**Lipids and acylcarnitines detected in sham-operated, vehicle-treated mouse heart (late-eluting positive-mode LC-MS)**

Hearts were taken from mice six weeks after a sham operation, during which the mice had received only the vehicle twice daily, and flash-frozen. Methanol extracts were analysed by reversed-phase LC-MS in positive ion mode. This list covers the late-eluting, hydrophobic compounds, including phospholipids, sphingolipids, sterols and long-chain acylcarnitines.

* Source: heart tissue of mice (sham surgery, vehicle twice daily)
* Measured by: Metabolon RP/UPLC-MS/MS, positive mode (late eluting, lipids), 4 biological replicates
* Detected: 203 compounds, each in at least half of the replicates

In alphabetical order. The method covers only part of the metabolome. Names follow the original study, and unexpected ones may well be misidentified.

14-HDoHE or 17-HDoHE; 2-Aminooctanoic acid; alpha-Tocopherol; Arachidonic acid; Arachidonoylcholine; Bilirubin; Biliverdin; Campesterol; CAR 10:0; CAR 10:0;OH; CAR 10:1; CAR 12:0; CAR 12:1; CAR 14:0; CAR 14:1 (tentative); CAR 15:0 (tentative); CAR 16:0.
CAR 16:0;OH; CAR 16:1 (tentative); CAR 17:0 (tentative); CAR 18:0; CAR 18:1; CAR 18:1;OH; CAR 18:2 (tentative); CAR 18:3 (tentative); CAR 20:0 (tentative); CAR 20:1 (tentative); CAR 20:2 (tentative); CAR 20:3 (tentative); CAR 20:4; CAR 22:0 (tentative); CAR 22:1 (tentative); CAR 22:2 (tentative); CAR 22:4 (tentative).
CAR 22:5 (tentative); CAR 22:6 (tentative); CAR 24:0 (tentative); CAR 24:1 (tentative); CAR 26:1 (tentative): seen in 2 of 4; CAR 6:0; CAR 8:0; CAR 9:0; Carotene diol; Cer 18:0;O2/16:0; Cer 18:0;O2/18:0 (tentative); Cer 18:1;O2/16:0; Cer 18:1;O2/16:0;OH; Cer 18:1;O2/18:0 (tentative); Cer 18:1;O2/20:0 (tentative); Cer 18:2;O2/16:0 (tentative); Cer 18:2;O2/18:0 (tentative).
Cer 18:2;O2/22:0 (tentative); Cer 35:1;O2 (tentative); Cer 42:3;O2 (tentative); Cholest-4-en-3-one; Cholesterol; delta-Tocopherol; DG 14:0_18:1 or DG 16:0_16:1 (tentative); DG 16:0_18:1 (tentative); DG 16:0_18:2 (tentative); DG 16:0_20:4 (tentative); DG 16:0_22:6 (tentative); DG 16:1_18:2 (tentative); DG 18:0/20:4 (tentative); DG 18:0_18:2 (tentative); DG 18:0_22:6 (tentative); DG 18:1_18:1 (tentative); DG 18:1_18:2.
DG 18:1_20:4 (tentative); DG 18:2_18:2 (tentative); DG 18:2_18:3 (tentative); DG 18:2_20:4 (tentative); DG 18:2_22:6 (tentative); DG 34:3 (tentative); Docosahexaenoyl ethanolamide; gamma-Tocopherol or beta-Tocopherol; gamma-Tocotrienol; GlcGPE 18:0_22:6 (tentative); Heme; HexCer 18:1;O2/16:0; HexCer 18:1;O2/18:0; Linoleoylcholine (tentative); LPC 16:0; LPC 16:1 (tentative); LPC 18:0.
LPC 18:1; LPC 18:2; LPC 18:3 (tentative); LPC 24:0; LPC P-16:0 (tentative); LPE 16:0; LPE 18:0; LPE 18:1; LPE 18:2 (tentative); LPE P-16:0 (tentative); LPE P-18:0 (tentative); LPE P-18:1 (tentative); LPG 16:0 (tentative); LPG 18:0; LPI 18:0; LPS 18:0 (tentative); MG 22:6.
Oleoyl ethanolamide; Oleoylcholine; Palmitoyl ethanolamide; Palmitoylcholine; PC 14:0/16:0; PC 14:0/20:4 (tentative); PC 16:0/16:0; PC 16:0/16:1 (tentative); PC 16:0/18:0; PC 16:0/18:1; PC 16:0/18:2; PC 16:0/18:3 (tentative); PC 16:0/20:4; PC 16:0/22:6; PC 16:1/18:2 (tentative); PC 16:1/18:3 (tentative); PC 18:0/18:1.
PC 18:0/18:2 (tentative); PC 18:0/20:4; PC 18:0/22:6; PC 18:1/18:2 (tentative); PC 18:1/22:6 (tentative); PC 18:2/18:2; PC 18:2/18:3 (tentative); PC 18:2/20:4 (tentative); PC P-16:0/16:0 (tentative); PC P-16:0/18:1 (tentative); PC P-16:0/18:2 (tentative); PC P-16:0/20:4 (tentative); PE 16:0/18:1; PE 16:0/18:2; PE 16:0/20:4 (tentative); PE 16:0/22:6 (tentative); PE 16:0_16:0 (tentative).
PE 16:0_18:0 (tentative); PE 18:0/18:1; PE 18:0/18:2 (tentative); PE 18:0/20:4; PE 18:0/22:6 (tentative); PE 18:1/18:2 (tentative); PE 18:1/20:4 (tentative); PE 18:1/22:6 (tentative); PE 18:2/20:4 (tentative); PE 18:2_18:2 (tentative); PE P-16:0/18:1 (tentative); PE P-16:0/18:2 (tentative); PE P-16:0/20:4 (tentative); PE P-18:0/18:1; PE P-18:0/18:2 (tentative); PE P-18:0/20:4 (tentative); PG 16:0_16:0.
PG 16:0_18:1; PG 16:0_18:2; PG 18:0/18:1; PG 18:0_18:2 (tentative); Phytosphingosine; PI 16:0/18:1 (tentative); PI 16:0/20:4 (tentative); PI 18:0/18:2; PI 18:0/20:4; PI 18:1/20:4 (tentative); PI 18:1_18:2 (tentative); PS 18:0/20:4; PS 18:0_18:2; Retinol; SM 18:0;O2/16:0 (tentative); SM 18:0;O2/22:0 (tentative); SM 18:1;O2/14:0 or SM 16:1;O2/16:0 (tentative).
SM 18:1;O2/16:0;O (tentative); SM 18:1;O2/18:0; SM 18:1;O2/18:1 or SM 18:2;O2/18:0; SM 18:1;O2/22:0 (tentative); SM 18:1;O2/22:1 or SM 18:2;O2/22:0 or SM 16:1;O2/24:1 (tentative); SM 18:1;O2/23:0 (tentative); SM 18:1;O2/24:0; SM 18:1;O2/24:1 or SM 18:2;O2/24:0 (tentative); SM 18:2;O2/16:0 or SM 18:1;O2/16:1 (tentative); SM 18:2;O2/18:1 (tentative); SM 18:2;O2/23:1 (tentative); SM 18:2;O2/24:2 (tentative); SM 33:1;O2 (tentative); SM 34:1;O2; SM 35:1;O2; SM 36:0;O2 (tentative); SM 37:1;O2 (tentative).
SM 38:0;O2 (tentative); SM 38:1;O2 (tentative); SM 38:2;O2 (tentative); SM 39:1;O2 (tentative); SM 39:2;O2 (tentative); SM 40:3;O2 (tentative); SM 41:2;O2 (tentative); SM 42:3;O2 (tentative); SM 43:1;O2 (tentative); SPB 16:1;O2 (tentative); SPH 17:1;O2; Sphingadienine; Sphinganine; Sphingosine; Stearoyl ethanolamide; Stearoylcholine (tentative).

Medium- and long-chain acylcarnitines from C6 to C26 are well represented, which fits the heart's reliance on mitochondrial fatty-acid oxidation. The list also includes many diacyl and plasmalogen phosphatidylcholines and phosphatidylethanolamines, cardiolipin-related phosphatidylglycerols, sphingomyelins and ceramides. Heme, bilirubin and biliverdin are also present and at least partly reflect blood retained in the tissue.